**N-acetyltransferase domain-containing protein (SAOUHSC_01425), Staphylococcus aureus**

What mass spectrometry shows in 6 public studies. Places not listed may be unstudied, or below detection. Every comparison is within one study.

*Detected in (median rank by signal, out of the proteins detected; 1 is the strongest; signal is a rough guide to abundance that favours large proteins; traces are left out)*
* cultured cells [rank 700 of 1500 (5 studies, 570 to 930)]

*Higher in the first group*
* Staphylococcus aureus USA300 JE2 strains grown in Mueller-Hinton broth | monensin-resistant mutant 3 vs susceptible parent strain | 1.5-fold (n=2)

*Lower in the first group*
* ciprofloxacin-resistant Staphylococcus aureus (strain NCTC 8325 background) | A549 cell infection environment vs TSB medium | 1.5-fold (n=3)
* ciprofloxacin-sensitive Staphylococcus aureus (strain NCTC 8325 background) | A549 cell infection environment vs TSB medium | 1.5-fold (n=3)
* Staphylococcus aureus USA300 JE2 strains grown in Mueller-Hinton broth | monensin-resistant mutant 2 vs susceptible parent strain | 1.8-fold (n=2)
* Staphylococcus aureus USA300 JE2 strains grown in Mueller-Hinton broth | monensin-resistant mutant 4 vs susceptible parent strain | 1.7-fold (n=2)